Rimbp3, RIMS binding protein 3 in Rattus norvegicus

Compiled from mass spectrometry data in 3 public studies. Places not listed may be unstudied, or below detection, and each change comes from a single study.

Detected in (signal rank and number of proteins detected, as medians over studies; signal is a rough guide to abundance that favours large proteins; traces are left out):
  spermatocytes  rank 1200 of 4300 (1 study)
  spermatids  rank 1200 of 4200 (1 study)
  testis  rank 2500 of 5600 (1 study)

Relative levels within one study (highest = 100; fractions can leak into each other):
  fractions of INS-1E cells: nucleus 100, membranes 16, whole 13

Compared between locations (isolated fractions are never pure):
  nucleus vs total lysate, in Rattus norvegicus INS-1E cells: 6.5x higher (n=3)
  testis vs kidney, in Rattus norvegicus: quantified only in testis (n=4)